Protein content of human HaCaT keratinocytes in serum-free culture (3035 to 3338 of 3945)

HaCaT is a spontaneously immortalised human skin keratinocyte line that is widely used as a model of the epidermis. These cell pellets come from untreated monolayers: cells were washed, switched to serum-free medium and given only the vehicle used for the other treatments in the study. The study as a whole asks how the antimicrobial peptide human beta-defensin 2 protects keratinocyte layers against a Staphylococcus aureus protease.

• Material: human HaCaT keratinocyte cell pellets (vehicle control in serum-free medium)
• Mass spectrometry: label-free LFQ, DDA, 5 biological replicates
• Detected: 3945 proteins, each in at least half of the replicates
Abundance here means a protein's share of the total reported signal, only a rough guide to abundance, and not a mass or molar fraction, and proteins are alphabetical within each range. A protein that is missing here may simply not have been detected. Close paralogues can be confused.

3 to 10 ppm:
• AAMP [Q13685]
• AARS2 [Q5JTZ9]
• ABHD16A [O95870]
• ACADSB [P45954]
• ACYP1 [P07311]
• ADAM9 [Q13443]
• AJUBA [Q96IF1]
• AKR1D1 [P51857]
• AMOTL2 [Q9Y2J4]
• ANKHD1 [Q8IWZ3]
• ANKMY2 [Q8IV38]
• AP1M2 [Q9Y6Q5]
• ARHGAP17 [Q68EM7]
• ARHGAP21 [Q5T5U3]
• ARHGAP5 [Q13017]
• ARHGEF16 [Q5VV41]
• ARHGEF2 [Q92974]
• ASCC1 [Q8N9N2]
• ATP6V1C1 [P21283]
• BCAP29 [Q9UHQ4]
• BCAR1 [P56945]
• BCAT2 [O15382]
• BLMH [Q13867]
• BOD1L1 [Q8NFC6]
• BRD2 [P25440]
• C5orf24 [Q7Z6I8]
• CALML5 [Q9NZT1]
• CCNK [O75909]
• CD2BP2 [O95400]
• CDC40 [O60508]
• CDC42BPG [Q6DT37]
• CDC42EP1 [Q00587]
• CDK9 [P50750]
• CDKN2AIP [Q9NXV6]
• CEBPB [P17676]
• CELSR2 [Q9HCU4]
• CEP170B [Q9Y4F5]
• CERS2 [Q96G23]
• CETN2/CETN1 [P41208]
• CGGBP1 [Q9UFW8]
• CHCHD5 [Q9BSY4]
• CHCHD6 [Q9BRQ6]
• CHD2 [O14647]
• CIZ1 [Q9ULV3]
• CLASP2 [O75122]
• CLNS1A [P54105]
• COG4 [Q9H9E3]
• COL12A1 [Q99715]
• COMMD2 [Q86X83]
• CORO2A [Q92828]
• CRLF3 [Q8IUI8]
• CROT [Q9UKG9]
• CTCF [P49711]
• CTTNBP2NL [Q9P2B4]
• CYSRT1 [A8MQ03]
• DAAM1 [Q9Y4D1]
• DBN1 [Q16643]
• DDX20 [Q9UHI6]
• DDX24 [Q9GZR7]
• DENND10/DENND10P1 [Q8TCE6]
• DERPC [P0CG12]
• DHRS7B [Q6IAN0]
• DHX16 [O60231]
• DLGAP4 [Q9Y2H0]
• DNAJC2 [Q99543]
• EARS2 [Q5JPH6]
• EDC3 [Q96F86]
• EHHADH [Q08426]
• EIF2B5 [Q13144]
• EIF2D [P41214]
• EMC2 [Q15006]
• EMC3 [Q9P0I2]
• EML3 [Q32P44]
• EPB41L2 [O43491]
• EPHX1 [P07099]
• EXOC8 [Q8IYI6]
• EXOSC4 [Q9NPD3]
• EXOSC9 [Q06265]
• FBXL18 [Q96ME1]
• FCF1 [Q9Y324]
• FLYWCH2 [Q96CP2]
• FNTA [P49354]
• FRMD8 [Q9BZ67]
• FTO [Q9C0B1]
• GABARAP [O95166]
• GCDH [Q92947]
• GGA1 [Q9UJY5]
• GID8 [Q9NWU2]
• GINS2 [Q9Y248]
• GINS4 [Q9BRT9]
• GM2A [P17900]
• GNAI1 [P63096]
• GOLGA7 [Q7Z5G4]
• GOLPH3 [Q9H4A6]
• GOLPH3L [Q9H4A5]
• GORAB [Q5T7V8]
• GOSR2 [O14653]
• GRSF1 [Q12849]
• GSPT2 [Q8IYD1]
• GTF3C1 [Q12789]
• GTF3C2 [Q8WUA4]
• HEATR3 [Q7Z4Q2]
• HECTD3 [Q5T447]
• HIGD1A [Q9Y241]
• HK2 [P52789]
• HMCES [Q96FZ2]
• HMG20A [Q9NP66]
• HMGA2 [P52926]
• HMGN4 [O00479]
• HOOK1 [Q9UJC3]
• HPDL [Q96IR7]
• HSF1 [Q00613]
• HTRA2 [O43464]
• IBA57 [Q5T440]
• IFT27 [Q9BW83]
• IKBKB [O14920]
• IMPDH1 [P20839]
• INTS12 [Q96CB8]
• IRF2BP1 [Q8IU81]
• IRF2BPL [Q9H1B7]
• IRF9 [Q00978]
• KLC3 [Q6P597]
• KLC4 [Q9NSK0]
• KPNA1 [P52294]
• KRT2 [P35908]
• KRT20 [P35900]
• LAMTOR4 [Q0VGL1]
• LANCL2 [Q9NS86]
• LDB1 [Q86U70]
• LRP1 [Q07954]
• LRRC40 [Q9H9A6]
• LSM12 [Q3MHD2]
• LYN [P07948]
• LYPD3 [O95274]
• MAIP1 [Q8WWC4]
• MAP4K5 [Q9Y4K4]
• MAPK14 [Q16539]
• MARK3 [P27448]
• MCAT [Q8IVS2]
• MCM3AP [O60318]
• MED1 [Q15648]
• MED20 [Q9H944]
• MED22 [Q15528]
• MED29 [Q9NX70]
• METTL3 [Q86U44]
• MFF [Q9GZY8]
• MGST2 [Q99735]
• MIOS [Q9NXC5]
• MLST8 [Q9BVC4]
• MORC2 [Q9Y6X9]
• MPHOSPH10 [O00566]
• MRPL42 [Q9Y6G3]
• MRPS12 [O15235]
• MSRA [Q9UJ68]
• MYCBP2 [O75592]
• MYD88 [Q99836]
• MYH10 [P35580]
• MYO5B [Q9ULV0]
• N4BP1 [O75113]
• NAB1 [Q13506]
• NCAPG [Q9BPX3]
• NDE1/NDEL1 [Q9NXR1]
• NDUFB5 [O43674]
• NDUFS7 [O75251]
• NEDD1 [Q8NHV4]
• NEMF [O60524]
• NFKB2 [Q00653]
• NFU1 [Q9UMS0]
• NFYA [P23511]
• NFYB [P25208]
• NFYC [Q13952]
• NKIRAS2 [Q9NYR9]
• NKRF [O15226]
• NMD3 [Q96D46]
• NOB1 [Q9ULX3]
• NOL10 [Q9BSC4]
• NOL6 [Q9H6R4]
• NOP14 [P78316]
• NSUN4 [Q96CB9]
• NUDT15 [Q9NV35]
• NUP188 [Q5SRE5]
• NUP85 [Q9BW27]
• OASL [Q15646]
• OTUD7B [Q6GQQ9]
• PALM [O75781]
• PARD3 [Q8TEW0]
• PARP12 [Q9H0J9]
• PATL1 [Q86TB9]
• PDE12 [Q6L8Q7]
• PELO [Q9BRX2]
• PEX11B [O96011]
• PFKFB2 [O60825]
• PIK3C2A [O00443]
• PIK3R4 [Q99570]
• PISD [Q9UG56]
• PLCD3 [Q8N3E9]
• PLEKHA1 [Q9HB21]
• PNO1 [Q9NRX1]
• POLDIP2 [Q9Y2S7]
• POLR2D [O15514]
• POLR2G [P62487]
• POLR2H [P52434]
• POP4 [O95707]
• PPAT [Q06203]
• PPP2CB [P62714]
• PPP2R5A [Q15172]
• PRPSAP1 [Q14558]
• PRRC2B [Q5JSZ5]
• PSMG4 [Q5JS54]
• PTGR2 [Q8N8N7]
• PTPN14 [Q15678]
• Q6ZSR9 – Uncharacterized protein FLJ45252
• QNG1 [Q5T6V5]
• QRICH1 [Q2TAL8]
• RAB25 [P57735]
• RAB32 [Q13637]
• RAB34 [Q9BZG1]
• RAB8A [P61006]
• RASA4/RASA4B [O43374]
• RBM5 [P52756]
• RBMXL1 [Q96E39]
• REEP4 [Q9H6H4]
• REPIN1 [Q9BWE0]
• RFX1 [P22670]
• RIGI [O95786]
• RNASEH2B [Q5TBB1]
• ROMO1 [P60602]
• RPAP3 [Q9H6T3]
• RPL3L [Q92901]
• RWDD1 [Q9H446]
• S100A4 [P26447]
• SCCPDH [Q8NBX0]
• SCOC [Q9UIL1]
• SDSL [Q96GA7]
• SEC61A1 [P61619]
• SENP3 [Q9H4L4]
• SERF2 [P84101]
• SLC25A4 [P12235]
• SLC30A1 [Q9Y6M5]
• SLC35F6 [Q8N357]
• SLC44A1 [Q8WWI5]
• SLMAP [Q14BN4]
• SMN1 [Q16637]
• SNX33 [Q8WV41]
• SNX9 [Q9Y5X1]
• SPAST [Q9UBP0]
• SPTLC2 [O15270]
• SRPK1 [Q96SB4]
• SSR3 [Q9UNL2]
• STARD10 [Q9Y365]
• STARD5 [Q9NSY2]
• STAT5B/STAT5A [P51692]
• STAU2 [Q9NUL3]
• STON1 [Q9Y6Q2]
• STRN3 [Q13033]
• SUGP1 [Q8IWZ8]
• TACC1 [O75410]
• TAF10 [Q12962]
• TBC1D22A [Q8WUA7]
• TCEAL4 [Q96EI5]
• TCP11L1 [Q9NUJ3]
• TFAP2A [P05549]
• THOC3 [Q96J01]
• TJP3 [O95049]
• TM9SF2 [Q99805]
• TM9SF4 [Q92544]
• TMED7 [Q9Y3B3]
• TMEM209 [Q96SK2]
• TNPO3 [Q9Y5L0]
• TOM1 [O60784]
• TOX4 [O94842]
• TPRKB [Q9Y3C4]
• TRADD [Q15628]
• TRMT1L [Q7Z2T5]
• TSC22D4 [Q9Y3Q8]
• TSPAN14 [Q8NG11]
• TUBGCP2 [Q9BSJ2]
• TUBGCP3 [Q96CW5]
• TUT7 [Q5VYS8]
• UAP1L1 [Q3KQV9]
• UBE2G1 [P62253]
• UBE4B [O95155]
• UBQLN2 [Q9UHD9]
• UBR5 [O95071]
• UBR7 [Q8N806]
• UGT1A6 [P19224]
• UHRF2 [Q96PU4]
• USP34 [Q70CQ2]
• UTP4 [Q969X6]
• VAMP2 [P63027]
• VCPIP1 [Q96JH7]
• VPS18 [Q9P253]
• VPS33A [Q96AX1]
• VPS50 [Q96JG6]
• VTI1B [Q9UEU0]
• WDR11 [Q9BZH6]
• WDR33 [Q9C0J8]
• XPC [Q01831]
• XPO4 [Q9C0E2]
• YES1 [P07947]
• ZC3H13 [Q5T200]
• ZC3HC1 [Q86WB0]
• ZFP91 [Q96JP5]
• ZFYVE19 [Q96K21]